== PSME4 (Proteasome activator complex subunit 4) in Bos taurus ==

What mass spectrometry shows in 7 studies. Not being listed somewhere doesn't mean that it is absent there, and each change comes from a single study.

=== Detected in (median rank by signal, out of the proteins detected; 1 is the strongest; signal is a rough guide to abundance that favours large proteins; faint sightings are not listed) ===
- sperm [rank 1100 of 1700 (3 studies, 540 to 1200)]
- submandibular gland [rank 2000 of 3100 (1 study)]
- granulosa cells [rank 2300 of 4100 (1 study)]
- kidney [rank 3100 of 5200 (1 study)]

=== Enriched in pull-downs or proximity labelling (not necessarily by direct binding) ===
- immunoprecipitates from bovine testis | anti-PA200 pull-down vs OX8 control antibody pull-down | 280× (n=4)
- immunoprecipitates from bovine testis | MCP21 (anti-alpha2) pull-down vs OX8 control antibody pull-down | 250× (n=4)
- immunoprecipitates from bovine testis | anti-alpha4s pull-down vs OX8 control antibody pull-down | 110× (n=4)